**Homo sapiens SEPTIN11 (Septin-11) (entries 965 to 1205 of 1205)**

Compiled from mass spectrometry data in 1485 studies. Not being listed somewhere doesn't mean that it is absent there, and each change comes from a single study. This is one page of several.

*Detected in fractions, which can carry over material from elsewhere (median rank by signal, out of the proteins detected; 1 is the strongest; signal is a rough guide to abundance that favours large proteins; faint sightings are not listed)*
- HEK293 cells, nucleoplasm  rank 820 of 3700 (2 studies, 680 to 960)
- HIPEC cells, extracellular vesicles (Homo sapiens with Human betaherpesvirus 5)  rank 650 of 2300 (1 study)
- HEK293F cells, cytosol  rank 740 of 2900 (1 study)
- RKO cells, culture medium  rank 650 of 2200 (1 study)
- NLF cells, plasma membrane  rank 920 of 4300 (1 study)
- HEK293T cells, lysosomes  rank 740 of 2700 (1 study)
- HEK293T cells, mitochondria  rank 740 of 2800 (1 study)
- IMR-90 cells, soluble fraction  rank 1200 of 7100 (1 study)
- MIA PaCa-2 cells, culture medium  rank 730 of 2500 (1 study)
- liver, low-speed pellet  rank 870 of 3600 (1 study)
- HEK293 cells, mitochondria  rank 950 of 4200 (5 studies, 390 to 1800)
- BxPC-3 cells, culture medium  rank 750 of 2600 (1 study)
- naive pluripotent stem cells, chromatin  rank 1100 of 5600 (1 study)
- HCT116 cells, nucleus  rank 930 of 3500 (3 studies, 290 to 1100)
- NGP cells, plasma membrane  rank 1200 of 5500 (1 study)
- HNSCC cell lines, culture medium  rank 870 of 3000 (1 study)
- umbilical vein endothelial cells, mitochondria  rank 860 of 2900 (1 study)
- hippocampus, RIPA buffer extract  rank 1100 of 4200 (1 study)
- SK-N-BE(2)-C cells, plasma membrane  rank 1200 of 4900 (1 study)
- cancer-associated fibroblasts, culture medium  rank 1100 of 4100 (1 study)
- NBL-S cells, plasma membrane  rank 1200 of 4800 (1 study)
- HBEC34-KT cells, culture medium  rank 1300 of 5000 (1 study)
- SH-SY5Y cells, plasma membrane  rank 1300 of 4600 (1 study)
- A549 cells, early endosomes (Homo sapiens with Influenza A virus)  rank 1900 of 7400 (1 study)

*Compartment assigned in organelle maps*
- plasma membrane (UniProt gives cytoplasm and cytoskeleton)  MRC-5 cells, fibroblasts, HFFF2 cells, U2OS cells, iNeurons

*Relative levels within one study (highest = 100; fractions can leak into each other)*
- autonomic ganglia cancer cell lines 100, soft tissue cancer cell lines 59, pleura cancer cell lines 58, skin cancer cell lines 52, down to upper aerodigestive tract cancer cell lines 26
- ABC-1 cells 100, PC-3 cells 33, RERF-LC-KJ cells 14
- CAL-51 cells 100, MDA-MB-157 cells 84, HCC1143 cells 78, HCC38 cells 70, down to BT-20 cells 40
- neural progenitor cells 100, cortical neurons 76, induced pluripotent stem cells 25
- hepatic stellate cells 100, liver sinusoidal endothelial cells 39, Kupffer cells 21, hepatocytes 9
- foreskin fibroblasts 100, embryoid bodies 58, induced pluripotent stem cells 34
- foreskin fibroblasts 100, embryoid bodies 69, embryonic stem cells 48
- foreskin fibroblasts 100, embryoid bodies 69, embryonic stem cells 47
- ACHN cells 100, Caki-1 cells 72, ECRF24 cells 70, A-498 cells 70, down to Caki-2 cells 17
- ME-1 cells 100, SKM-1 cells 90, HEL92.1.7 cells 88, OCI-AML5 cells 87, down to OCI-AML3 cells 2
- Hs 766T cells 100, AsPC-1 cells 67, PL45 cells 36, MIA PaCa-2 cells 32
- foreskin fibroblasts 100, 2102Ep cells 32, embryonic stem cells 22
- iPSC-derived endothelial cells 100, HUVEC 36, induced pluripotent stem cells 24
- SK-N-AS cells 100, HEK293T cells 60, CAL-33 cells 47, Jurkat cells 26
- skull 100, vertebra 45, pelvis 36
- SNU-182 cells 100, SNU-387 cells 66, PH5CH hepatocytes 51, Hep3B cells 48, down to HuH-1 cells 25
- BLM cells 100, LPS141 cells 91, NCI-H1975 cells 58, SK-MEL-2 cells 54, down to Jurkat cells 28
- SW1990 cells 100, PANC-1 cells 42, HPAC cells 38, AsPC-1 cells 27, down to Panc 10.05 cells 13
- SNU-182 cells 100, SNU-387 cells 65, PH5CH-LTm cells 57, PH5CH cells 51, down to HuH-1 cells 25
- GIN31 cells 100, astrocytes 58, GIN8 cells 45, GIN28 cells 22
- astrocytes membranes 100, GIN31 cells membranes 96, GIN8 cells membranes 57, GIN28 cells membranes 44
- pancreatic stellate cells 100, PANC-1 and stellate cell co-culture 33, PANC-1 cells 23
- pancreatic stellate cells 100, PANC-1 and stellate cell co-culture 37, PANC-1 cells 24
- fractions of neural stem cells: cytosol 100, whole 92, nucleus 44
- fractions of HEK293T cells: whole 100, microsomes 75, SEC61b-positive ER membrane vesicles 49
- fractions of aorta: anion exchange late peak 100, whole extract 89, anion exchange early peak 45
- fractions of MDA-MB-231 cells: large extracellular vesicles 100, motile vesicles 41, small extracellular vesicles 37, blebbisomes 29

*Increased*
- 22Rv1 prostate cancer cells vs benign RWPE-1 cells, both in MEM, in human 22Rv1 prostate cancer cells vs human RWPE-1 benign prostate epithelial cells: 2.3x (n=3)
- actinomycin D + nutlin-3a vs untreated, in human A549 lung carcinoma cells (lysate): 2.8x (n=3)
- doxycycline-induced EWSR1-FLI1 knockdown vs untreated, in human A673 Ewing sarcoma cells with doxycycline-inducible EWSR1-FLI1 shRNA: 2x (n=3)
- EBV infection (7 days) vs uninfected, in primary B cells isolated from human peripheral blood and cultured: 1.4x (n=3)
- EBV infection (14 days) vs uninfected, in primary B cells isolated from human peripheral blood and cultured: 1.6x (n=3)
- EBV infection (28 days) vs uninfected, in primary B cells isolated from human peripheral blood and cultured: 1.5x (n=3)
- SARS-CoV-2 infection (24 h) vs mock, in human Calu-3 cells: 1.6x (n=3)
- day 25 vs day 0 of differentiation, in human cerebral organoids derived from stem cells: 1.4x (n=4)
- day 43 vs day 0 of differentiation, in human cerebral organoids derived from stem cells: 1.9x (n=4)
- day 70 vs day 0 of differentiation, in human cerebral organoids derived from stem cells: 2.4x (n=4)
- day 120 vs day 0 of differentiation, in human cerebral organoids derived from stem cells: 2.7x (n=4)
- cortical organoids (IDMA medium) vs undifferentiated iPSCs, in 10-week cortical organoids differentiated from human induced pluripotent stem cells vs human induced pluripotent stem cells (UCLiOO017-A-1 line): 12x (n=3)
- cortical organoids (BrainPhys medium) vs undifferentiated iPSCs, in 10-week cortical organoids differentiated from human induced pluripotent stem cells vs human induced pluripotent stem cells (UCLiOO017-A-1 line): 12x (n=3)
- embryoid bodies vs iPSCs, in embryoid bodies differentiated from human hi12 iPSCs vs human hi12 induced pluripotent stem cells: 1.6x (n=3)
- embryoid body differentiation vs undifferentiated stem cells, in embryoid bodies differentiated from human H9 embryonic stem cells vs human H9 embryonic stem cells: 1.4x (n=3)
- embryoid body differentiation vs undifferentiated stem cells, in embryoid bodies differentiated from human HS980 embryonic stem cells vs human HS980 embryonic stem cells: 1.4x (n=3)
- active eosinophilic esophagitis vs controls without active disease, in esophageal biopsies from people: 1.7x (n=15)
- Barrett's esophagus vs normal esophagus, in esophageal biopsies from humans: 2.9x (n=5)
- doxycycline-induced EWSR1-FLI1 knockdown vs untreated, in human EW-7 Ewing sarcoma cells with doxycycline-inducible EWSR1-FLI1 shRNA: 2.2x (n=3)
- Httex1 72Q-GFP vs GFP alone, in urea-soluble insoluble fraction of human HEK293 cells transfected with huntingtin exon 1 constructs: 5.7x (n=3)
- day 12 of hepatogenic differentiation vs day 0 undifferentiated, in human induced pluripotent stem cells undergoing hepatogenic differentiation: 2.9x (n=4)
- day 12 of HC3X differentiation vs day 0 undifferentiated, in human induced pluripotent stem cells undergoing hepatogenic differentiation: 1.9x (n=4)
- day 20 of HC3X differentiation vs day 0 undifferentiated, in human induced pluripotent stem cells undergoing hepatogenic differentiation: 1.9x (n=4)
- ionizing radiation-induced senescence vs proliferating cells, in human hTERT RPE-1 retinal pigment epithelial cells: 1.6x (n=4)
- replicative senescent vs proliferative, in NP-40-insoluble fraction of human IMR90 lung fibroblasts: 1.5x (n=4)
- induced hepatocytes vs iPSCs, both control, in induced hepatocytes differentiated from human iPSCs in culture vs human induced pluripotent stem cells: 4x (n=5)
- Ngn2-induced neurons (18 days) vs hiPSCs, in human hiPSC-derived Ngn2-induced neurons vs human hiPSCs: 3.4x (n=2)
- differentiation time point 10 vs time point 1, in human iPSC-derived NGN2-induced glutamatergic neurons: 2.7x (n=2)
- day 2 vs day 0 of neuronal differentiation, in H9 human embryonic stem cells differentiating into induced neurons by NGN2 induction: 1.6x (n=2)
- day 4 vs day 0 of neuronal differentiation, in H9 human embryonic stem cells differentiating into induced neurons by NGN2 induction: 1.7x (n=2)
- day 6 vs day 0 of neuronal differentiation, in H9 human embryonic stem cells differentiating into induced neurons by NGN2 induction: 1.9x (n=2)
- day 8 vs day 0 of neuronal differentiation, in H9 human embryonic stem cells differentiating into induced neurons by NGN2 induction: 1.8x (n=2); this study has 2 more such comparisons
- 9 days of differentiation vs undifferentiated iPSCs, in human iPSC-derived NGN2-induced glial-free excitatory neurons (igNeurons) differentiated from iPSCs: 1.9x (n=3)
- day 7 of neuronal induction vs undifferentiated iPSCs, in human iPSC-derived cells carrying doxycycline-inducible NGN2, cultured feeder-free: 1.9x (n=3)
- day 14 of neuronal induction vs undifferentiated iPSCs, in human iPSC-derived cells carrying doxycycline-inducible NGN2, cultured feeder-free: 1.8x (n=3)
- iPSC-derived endothelial cells (day 21) vs undifferentiated iPSCs, in human iPSC-derived endothelial cells vs human induced pluripotent stem cells: 4.2x (n=3)
- day 3 of neuronal differentiation vs undifferentiated iPSCs, in human KOLF2.1J iPSCs differentiated into neurons in culture: 2x (n=5)
- day 7 of neuronal differentiation vs undifferentiated iPSCs, in human KOLF2.1J iPSCs differentiated into neurons in culture: 2.4x (n=5)
- day 10 of neuronal differentiation vs undifferentiated iPSCs, in human KOLF2.1J iPSCs differentiated into neurons in culture: 3.4x (n=5)
- day 14 of neuronal differentiation vs undifferentiated iPSCs, in human KOLF2.1J iPSCs differentiated into neurons in culture: 3.5x (n=5); this study has 2 more such comparisons
- day 1 vs day 0 of doxycycline-induced NGN3 differentiation, in human NGN3-inducible iPSC-derived neurons (NGN3m line) differentiated in culture: 2.2x (n=3)
- day 3 vs day 0 of doxycycline-induced NGN3 differentiation, in human NGN3-inducible iPSC-derived neurons (NGN3m line) differentiated in culture: 3.2x (n=3)
- day 5 vs day 0 of doxycycline-induced NGN3 differentiation, in human NGN3-inducible iPSC-derived neurons (NGN3m line) differentiated in culture: 2.4x (n=3)
- apical-out suspension culture vs Matrigel culture, both in differentiation medium for 6 days, in human jejunal enteroids derived from adult stem cells: 1.7x (n=4)
- chronic BRAF-inhibitor resistant vs parental, both DMSO-treated, in human K029A melanoma cells: 2.8x (n=3)
- polyomavirus BK nephropathy vs stable graft function control, in formalin-fixed paraffin-embedded kidney transplant biopsies from patients: 8.4x (n=5, technical repeats)
- severe alcohol-related hepatitis vs healthy liver, in RIPA-soluble protein fraction of human liver tissue: 2.7x (n=11)
- alcohol-related cirrhosis vs healthy liver, in RIPA-soluble protein fraction of human liver tissue: 2.1x (n=11)
- LNCaP prostate cancer cells vs benign RWPE-1 cells, both in MEM, in human LNCaP prostate cancer cells vs human RWPE-1 benign prostate epithelial cells: 2.4x (n=3)
- M2 macrophages vs monocytes, in monocyte-derived myeloid cells from healthy human blood donors vs monocytes from healthy human blood donors: 2.3x (n=3)
- co-culture with neural progenitor cells vs spheroids alone, in human MCF-7 breast cancer cells FACS-sorted from 3D spheroids: 1.4x (n=4)
- doxycycline-induced EWSR1-FLI1 knockdown vs untreated, in human MHH-ES-1 Ewing sarcoma cells with doxycycline-inducible EWSR1-FLI1 shRNA: 1.7x (n=3)
- neural progenitor cells vs pluripotent stem cells, in neural progenitor cells differentiated from human induced pluripotent stem cells vs human induced pluripotent stem cells: 4x (n=6)
- day 21 neural stem cells vs day 0 iPSCs, in 3D neural stem cell spheroids derived from human SBAD2 iPSCs by neural induction vs human SBAD2 induced pluripotent stem cells: 2.1x (n=5)
- pancreatic ductal adenocarcinoma vs normal, in formalin-fixed paraffin-embedded pancreas tissue from people: 1.7x (n=9)
- PC3 prostate cancer cells vs benign RWPE-1 cells, both in MEM, in human PC3 prostate cancer cells vs human RWPE-1 benign prostate epithelial cells: 2.2x (n=3)
- doxycycline-induced EWSR1-FLI1 knockdown vs untreated, in human POE Ewing sarcoma cells with doxycycline-inducible EWSR1-FLI1 shRNA: 2.3x (n=3)
- day 3 vs day 0 of neuronal induction, 2D culture, in human ReNcell neural stem cells differentiated into neurons: 1.6x (n=2)
- day 8 vs day 0 of neuronal induction, 2D culture, in human ReNcell neural stem cells differentiated into neurons: 2.4x (n=2)
- day 18 vs day 0 of neuronal induction, 2D culture, in human ReNcell neural stem cells differentiated into neurons: 2.6x (n=2)
- day 3 vs day 0 of neuronal induction, 3D culture, in human ReNcell neural stem cells differentiated into neurons: 1.4x (n=2)
- day 8 vs day 0 of neuronal induction, 3D culture, in human ReNcell neural stem cells differentiated into neurons: 1.5x (n=2)
- doxycycline-induced EWSR1-FLI1 knockdown vs untreated, in human RH-1 Ewing sarcoma cells with doxycycline-inducible EWSR1-FLI1 shRNA: 1.6x (n=3)
- 4 days vs 0 min of differentiation, in human pluripotent stem cells differentiating into cerebral organoids: 1.8x (n=4)
- 8 days vs 0 min of differentiation, in human pluripotent stem cells differentiating into cerebral organoids: 1.9x (n=4)
- TNF plus cycloheximide (24 h) vs before treatment, in culture supernatant of human THP-1 cells: 1.6x (n=4)
- MS chronic inactive lesion vs control white matter, in laser-microdissected formalin-fixed post-mortem human brain tissue: 2.1x (n=3)

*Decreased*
- adrenocortical tumour vs normal adrenal tissue, in adrenal gland tissue from children: 2.1x (n=32)
- 7 days storage vs immediate processing, citrate tube, in large extracellular vesicles isolated from blood plasma of healthy adults: 4.9x (n=3)
- adipogenic differentiation (14 days) vs undifferentiated, in human bone marrow-derived mesenchymal stromal cells expanded in culture: 2.1x (n=5)
- development group (neonates and infants) vs children and adults, in brain microvessels isolated from post-mortem human cortex: 1.6x (n=10)
- FBL knockdown vs scrambled control, 96 h, in cultured human cells: 1.3x (n=3)
- 60 days of differentiation vs undifferentiated stem cells, in human neocortex-derived neuroepithelial stem cell cultures: 1.5x (n=3)
- rosiglitazone vs solvent control, in adipocytes differentiated in culture from stromal vascular fraction cells of human subcutaneous adipose tissue: 1.8x (n=7)
- V8 protease (24 h) vs vehicle control, in culture medium of human HaCaT keratinocytes: 6x (n=5)
- IFNα2a vs untreated, in USP18 knockout, in human HAP1 cells: 1.8x (n=3)
- 5 µM chlordecone vs DMSO vehicle (24 h), in differentiated human HepaRG cells: 1.6x (n=3)
- chlordecone vs none, both with 10 nM bafilomycin A1 (24 h), in differentiated human HepaRG cells: 1.5x (n=3)
- 5 µM chlordecone vs DMSO (48 h), in differentiated human HepaRG cells: 2.4x (n=3)
- HCMV infection (48 h) vs mock, in wild-type cells, in human HFF-1 foreskin fibroblasts: 1.6x (n=4)
- HCMV infection (72 h) vs mock, in wild-type cells, in human HFF-1 foreskin fibroblasts: 2.2x (n=4)
- HCMV infection (72 h) vs mock, in ZAP knockout cells, in human HFF-1 foreskin fibroblasts: 1.8x (n=4)
- iPSC 201B7 vs parental dermal fibroblasts, in human induced pluripotent stem cells 201B7 vs human dermal fibroblasts HDF1388 in culture: 3.7x (n=3)
- JC polyomavirus infection (day 21) vs mock infection, in small extracellular vesicles from the supernatant of human iPSC-derived astrocytes: 1.5x (n=4)
- pro-fibrotic conditions (no bFGF, higher seeding density) vs control (bFGF), in decellularized extracellular matrix deposited by iPSC-derived cardiac fibroblasts: 2.3x (n=3)
- ATP6V1E1 knockdown vs non-targeting control, in lysosomes isolated by Lyso-IP from human K562 CRISPRi cells (total lysosomal extract): 2x (n=3)
- 100 nM CG-428 (2 h) vs DMSO, in human KM-12 colorectal cancer cells: 1.5x (n=3)
- differentiation day 3 (72 h) vs proliferating myoblasts (day -1), in immortalized human KM155C25 skeletal muscle satellite cells: 1.7x (n=3)
- differentiation day 4 (96 h) vs proliferating myoblasts (day -1), in immortalized human KM155C25 skeletal muscle satellite cells: 2.2x (n=3)
- hepatocellular carcinoma vs intrahepatic cholangiocarcinoma on normal liver, in fresh-frozen tumour tissue from patients with liver or bile duct cancers: 4.1x (n=6)
- ruxolitinib vs untreated, both in hypoxia (1% O2), in mitochondria isolated from human MCF-7 cells: 1.6x
- 100 nM crenolanib vs DMSO control, in extracellular vesicles secreted by human MOLM-14 acute myeloid leukemia cells: 1.6x (n=3)
- 10 nM crenolanib plus 50 nM HPI-1 vs DMSO control, in extracellular vesicles secreted by human MOLM-14 acute myeloid leukemia cells: 1.4x (n=3)
- day 59 duct-like organoids vs day 13 pancreatic progenitors, in pancreatic cells differentiated in vitro from human embryonic stem cell line HUES8: 1.5x (n=3)
- cisplatin-induced drug-resistant cells vs parental, in single human PC3 prostate cancer cells: 1.8x (n=72)
- psoriatic lesional skin vs healthy skin, in skin biopsies of human volunteers and psoriasis patients: 1.8x (n=5)
- periprosthetic joint infection vs non-infectious arthroplasty failure, in sonicate fluid from arthroplasty components removed at revision surgery from people: 1.8x (n=24)
- M1 polarisation (IFN-γ and LPS) vs unpolarised M0, in serum-free conditioned medium from PMA-differentiated human THP-1 macrophages: 1.8x (n=3)
- PMA-differentiated M0 macrophages vs undifferentiated THP-1 monocytes, in PMA-differentiated human THP-1 macrophages vs human THP-1 cells: 1.6x (n=3)
- TA shRNA knockdown vs no knockdown, both with doxycycline for 9 days, in human WaGa Merkel cell carcinoma cells: 1.5x (n=3)
- TA shRNA knockdown vs wild type (10 days), in human WaGa Merkel cell carcinoma cells: 1.9x (n=3)

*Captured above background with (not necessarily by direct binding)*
- CD9-TurboID vs cytosolic TurboID, 30 min biotin, in streptavidin pull-downs of biotinylated proteins from CD9-knockout human A549 lung epithelial cells: quantified only in CD9 uninfected 30 min (n=3)
- CD9-TurboID vs cytosolic TurboID, 60 min biotin, in streptavidin pull-downs of biotinylated proteins from CD9-knockout human A549 lung epithelial cells: 3.3x (n=3)
- CD9-TurboID vs cytosolic TurboID, 240 min biotin, in streptavidin pull-downs of biotinylated proteins from CD9-knockout human A549 lung epithelial cells: 6.3x (n=3)
- RNA1.2 sense probe vs antisense probe, in lncRNA RAP-MS pull-downs from human foreskin fibroblasts lytically infected with HCMV Toledo: quantified only in RNA1.2 sense (n=2)
- IQGAP3 promoter region 1 DNA pull-down vs control pull-down, in biotinylated DNA pull-downs from nuclear extracts of human glioblastoma stem cells: 15x (n=2)
- IQGAP3 promoter region 2 DNA pull-down vs control pull-down, in biotinylated DNA pull-downs from nuclear extracts of human glioblastoma stem cells: 10x (n=2)
- anti-Protrudin immunoprecipitation vs no-antibody control, in immunoprecipitates from DSP-crosslinked human HCT116 cells: 4.5x (n=3)
- anti-IGF2BP3 pull-down vs control IgG, DMSO vehicle, in anti-IGF2BP3 or control IgG immunoprecipitates from human HCT116 cells: 22x (n=3)
- anti-IGF2BP3 pull-down vs control IgG, tunicamycin, in anti-IGF2BP3 or control IgG immunoprecipitates from human HCT116 cells: 19x (n=3)
- anti-IGF2BP3 pull-down with RNase wash vs control IgG, DMSO vehicle, in anti-IGF2BP3 or control IgG immunoprecipitates from human HCT116 cells: 23x (n=3)
- BirA*-FLAG-HDLBP induced (doxycycline) vs uninduced, both with biotin, in streptavidin pull-downs of biotinylated proteins from human HEK293 Flp-In T-REx cells carrying BirA*-FLAG-HDLBP: quantified only in HDLBP BioID (n=2)
- nsp1-BioID2 pull-down vs BioID2-HA control pull-down, in streptavidin pull-downs of biotinylated proteins from human HEK293 cells expressing BioID2 fusions: 8.4x (n=2)
- RNPS1 C-terminal deletion-TurboID vs NLS-TurboID control, in streptavidin pull-downs of biotinylated proteins from human HEK293 Flp-In T-REx cells expressing FLAG-TurboID constructs: quantified only in RNPS1 DelC (n=4)
- RNPS1 RRM-TurboID vs NLS-TurboID control, in streptavidin pull-downs of biotinylated proteins from human HEK293 Flp-In T-REx cells expressing FLAG-TurboID constructs: quantified only in RNPS1 RRM (n=4)
- LYN-miniTurbo pull-down vs GFP-miniTurbo, both DMSO, in streptavidin pull-downs of miniTurbo proximity labelling in human Flp-In T-REx 293 cells: 4.2x (n=3)
- miniTurbo-CSNK1G1 (30 min biotin) vs miniTurbo-V5 alone (60 min biotin), in streptavidin pull-downs from human HEK293T cells: 12x (n=3)
- PSMC2-BirA* pull-down vs BirA* alone, in streptavidin pull-downs from human HEK293T (Flp-In T-REx 293) cells with tetracycline-induced expression of the biotin ligase BirA*, grown with biotin: 4.1x (n=4)
- nucleosome pull-down vs empty beads, in streptavidin-bead pull-downs from human HEK293T cell lysate: 13x (n=3)
- chromatosome (unmodified H1.2) pull-down vs empty beads, in streptavidin-bead pull-downs from human HEK293T cell lysate: 17x (n=3)
- EGFP-SEPT6 with RID-CA pull-down vs empty vector control, in anti-EGFP pull-downs from human HEK293T cells: 380x (n=3)
- EGFP-SEPT6 with RID-WT pull-down vs empty vector control, in anti-EGFP pull-downs from human HEK293T cells: 330x (n=3)
- EGFP-SEPT6-4KR with RID-WT pull-down vs empty vector control, in anti-EGFP pull-downs from human HEK293T cells: 260x (n=3)
- NDP52 IP vs control IP, both irradiated, in human Group 3 medulloblastoma cells: 2.6x (n=3)
- endocytosed biotinylated capture vs control capture, hypoxia, in streptavidin pull-downs from patient-derived glioblastoma culture U3017MG: 4.3x (n=3)
- surface biotinylation pull-down vs non-biotinylated control, in KMT2A-rearranged B-cell precursor acute lymphoblastic leukemia patient-derived xenograft cells isolated from spleens of NSG mice: quantified only in Biotinylated (n=11)
- APEX2-CCNF biotinylation with biotin-phenol vs without biotin-phenol, in streptavidin pull-downs from human SH-SY5Y cells stably expressing myc-APEX2-CCNF: quantified only in with biotin-phenol (n=3)
- OB-b3 probe vs parent compound OB-b alone, in streptavidin-type (NeutrAvidin) enrichment of probe-labelled proteins from human SJSA-1 cells: 2x (n=4)
- surface-biotinylated capture vs control capture, hypoxia, in streptavidin pull-downs from human U87MG glioma cells: quantified only in Surface hypoxia (n=3)
- endocytosed biotinylated capture vs control capture, normoxia, in streptavidin pull-downs from human U87MG glioma cells: quantified only in Endocytosed normoxia (n=3)
- FRS2-APEX2 pull-down vs FRS2-mNeonGreen no-APEX control, in serum-free medium, in streptavidin pull-downs of biotin-phenol-labeled proteins from human UW228 medulloblastoma cells expressing FRS2 fusions: quantified only in APEX2 serum-free (n=3)

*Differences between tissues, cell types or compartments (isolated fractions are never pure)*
- embryonal carcinoma cells vs foreskin fibroblasts, in Homo sapiens: 2.8x lower (n=3)
- anion exchange early peak vs protein extract, in guanidine-HCl extracts of thoracic aortic aneurysm tissue from patients: 1.8x lower (n=3)
- anion exchange late peak vs early peak, in guanidine-HCl extracts of thoracic aortic aneurysm tissue from patients: 2.3x higher (n=3)
- EV-rich SEC fraction vs bulk protein SEC fraction, in Homo sapiens ascites: 19x higher (n=12)
- density fraction 7 (mitochondria-enriched EVs) vs fraction 4 (endo-lysosomal-enriched EVs), in extracellular vesicles isolated by density gradient from postmortem brain tissue of individuals with Alzheimer's disease: 1.6x lower (n=8)
- density fraction 8 vs fraction 1, in extracellular vesicles isolated by density gradient from postmortem brain tissue of individuals with Alzheimer's disease: 2.3x lower (n=5)
- CAF secretome vs colorectal cancer cell secretome, in Homo sapiens culture medium: 1.3x higher (n=9)
- cancer-associated fibroblasts vs cancer cell lines, in Homo sapiens: 3.1x higher (n=3)
- P1 subpopulation vs unfractionated bulk sEVs, in Homo sapiens cardiac progenitor cells extracellular vesicles: 1.9x lower (n=4)
- P1 vs P2 subpopulation, in small extracellular vesicles from human cardiac progenitor cell cultures, SEC-separated: 1.5x lower (n=4)
- CD8+ T cells vs B cells, in Homo sapiens: quantified only in CD8 T cells (n=4)
- isolated cerebral vessels vs bulk cortical tissue, in cortical brain tissue of healthy adult humans: 3.4x lower (n=4)
- nucleus vs cytoplasm in mock-infected cells, in Homo sapiens cultured cells: 8.3x lower (n=4)
- cultured fibroblasts vs cultured keratinocytes, in Homo sapiens: 3.7x higher (n=5)
- embryonic stem cells vs foreskin fibroblasts, in Homo sapiens: 4x lower (n=3)
- fibroblasts vs embryonic stem cells, in Homo sapiens: 2.6x higher (n=3)
- fibroblastic focus vs adjacent alveoli, in Homo sapiens: 2.2x higher (n=6)
- fibroblastic foci vs IPF alveoli, in laser-capture microdissected formalin-fixed lung tissue from humans: 2.3x higher (n=12)
- fibroblasts vs iPSCs, in Homo sapiens: 2.9x higher (n=3)
- foreskin fibroblasts vs H9 embryonic stem cells, in Homo sapiens: 2.1x higher (n=3)
- foreskin fibroblasts vs HS980 embryonic stem cells, in Homo sapiens: 2.1x higher (n=3)
- nuclear vs cytoplasmic fraction, mock-infected, in Homo sapiens foreskin fibroblasts: 8.7x lower (n=3)
- tumor cell regions vs cancer-associated fibroblast regions, in Homo sapiens: 3.2x lower (n=3)
- microsomes vs cell lysate, in human HEK293T cells expressing cleavable epitope-tagged REEP5: 1.3x lower (n=3)
- microsomes vs cell lysate, in human HEK293T cells expressing cleavable epitope-tagged SEC61b: 1.4x lower (n=3)
- hepatic stellate cells vs hepatocytes, in Homo sapiens: 11x higher (n=3)
- HepG2 cells vs PH5CH hepatocytes, in Homo sapiens: 1.8x lower (n=3)
- HT-29 cells vs iPSCs, in Homo sapiens: 1.4x higher (n=3)
- neurites vs somata, wild-type ZNF804A, in Homo sapiens iPSC-derived cortical neurons: 1.7x higher (n=5)
- 100,000 g pellet vs 10,000 g pellet, in extracellular vesicles from conditioned medium of human Jurkat cells: 1.8x lower (n=3)
- KURAMOCHI vs OVSAHO cells, in Homo sapiens: 1.7x higher (n=6)
- KURAMOCHI vs NIHOVCAR3 cells, in Homo sapiens: 1.6x higher (n=6)
- liver sinusoidal endothelial cells vs hepatocytes, in Homo sapiens: 4.3x higher (n=3)
- MCF-7 vs HEK293 cells, in Homo sapiens: 2.1x lower (n=3)
- monocytes vs CD8+ T cells, in Homo sapiens: 3x lower (n=4)
- extracellular vesicle fraction vs soluble factor fraction, in serum-free conditioned medium of human MRC5 lung fibroblasts: 2.4x lower (n=5)
- nucleus vs whole cell input, in human neural stem cells: 2x lower (n=4)
- nucleus vs cytosol, in human neural stem cells: 2.3x lower (n=4)
- hSYN1::dTomato+ neurons vs SOX2::EGFP+ progenitors at day 90, in Homo sapiens: 1.5x lower (n=3)
- hSYN1::dTomato+ neurons vs SOX2::EGFP+ progenitors at day 120, in Homo sapiens: 1.4x lower (n=3)
- stroma vs tumor epithelium, in Homo sapiens: 3x higher (n=15)
- PC3 vs 22RV1 cells, both vehicle controls in full medium, in Homo sapiens: 2.2x higher (n=2)
- RKO cells vs iPSCs, in Homo sapiens: 1.4x higher (n=3)
- SCC-25 cells vs HSC-6 cells, in Homo sapiens: 2x lower (n=3)
- skull vs pelvis, in Homo sapiens: 2.4x higher (n=15)
- skull vs vertebra, in Homo sapiens: 2.1x higher (n=15)
- small extracellular vesicles vs cell lysate, in human SW620 colorectal cancer cells: 2.7x higher (n=3)
- large extracellular vesicles vs cell lysate, in human SW620 colorectal cancer cells: 4.2x higher (n=3)
- small membrane-bound remnants vs cell lysate, in human SW620 colorectal cancer cells: 2.7x higher (n=3)
- white matter vs cortex in control brain, in laser-microdissected formalin-fixed post-mortem human brain tissue: 2x lower (n=3)

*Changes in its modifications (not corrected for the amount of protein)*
- K184 acetylation (Q9NVA2): HDAC3 knockout with catalytically inactive HDAC3 vs wild type, in human HAP1 cells: 1.6x lower (n=3)
- K398 ubiquitylation (GlyGly on lysine) (Q9NVA2): atrial fibrillation vs sinus rhythm, in left atrial appendage tissue of patients undergoing cardiac valve surgery: 2.1x higher (n=3)
- S163 phosphorylation (Q9NVA2): 10% serum (10 min) vs untreated, in human BT-474 cells: 3x higher (n=4)
- S412 phosphorylation (Q9NVA2): 10% serum (10 min) vs untreated, in human ML-1 cells: 3.5x higher (n=4)
- S9 phosphorylation (Q9NVA2): 10% serum (10 min) vs untreated, in human ML-1 cells: 5.1x lower (n=4)
- S9 phosphorylation (Q9NVA2): cisplatin for 24 h vs untreated, V5-CT45 cells, in human OVCAR5 ovarian cancer cells: 1.7x lower (n=4)
- S9 phosphorylation (Q9NVA2): LB-100 (4 µM, 12 h) vs untreated, in human SW-480 colorectal adenocarcinoma cells: 2.1x lower (n=4)
- T417 phosphorylation (Q9NVA2): 10% serum (10 min) vs untreated, in human ML-1 cells: 1.7x lower (n=4)